**Anti-FLAG immunoprecipitation of TESMIN-BioID2-3xFLAG from mouse testicular germ cells**

TESMIN is a testis protein needed for male fertility. It moves from the cytoplasm to the nucleus of spermatocytes as meiosis proceeds. Tesmin knockout mice carrying a transgene for TESMIN fused to the BioID2 biotin ligase and a 3xFLAG tag regain fertility, which shows the fusion works in place of the native protein. Proteins pulled down with an anti-FLAG antibody from testicular germ cells of these mice were compared with the same pull-down from wild-type mice, which lack any FLAG-tagged protein.

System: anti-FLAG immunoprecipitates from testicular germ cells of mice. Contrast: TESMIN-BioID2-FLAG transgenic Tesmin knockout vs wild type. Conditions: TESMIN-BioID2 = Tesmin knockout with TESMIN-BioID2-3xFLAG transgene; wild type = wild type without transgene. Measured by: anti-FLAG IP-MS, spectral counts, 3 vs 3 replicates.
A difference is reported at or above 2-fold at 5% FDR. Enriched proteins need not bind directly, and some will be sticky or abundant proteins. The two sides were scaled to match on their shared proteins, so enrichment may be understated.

Of 649 proteins tested, 6 were enriched.

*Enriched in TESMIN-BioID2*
Gene,Protein name,Fold change,Same direction in
Rbbp4,Histone-binding protein RBBP4,16x,3/3

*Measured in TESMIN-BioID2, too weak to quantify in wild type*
Gene or accession,Name,Replicates detected
Mybl1,Myb-related protein A,3/3
Lin9,Protein lin-9 homolog,3/3
Tesmin,Tesmin,3/3
Q9D9C7,Uncharacterized protein C3orf62 homolog,3/3
Ep300,Histone acetyltransferase p300,3/3

Besides the bait, the enriched proteins include MYBL1 and the MuvB core subunits LIN9 and RBBP4, components of the MYBL1–MuvB complex that drives cell-cycle and meiotic gene expression. The histone acetyltransferase p300 and the uncharacterized protein Q9D9C7 (C3orf62 homolog) were also recovered only with the tagged bait.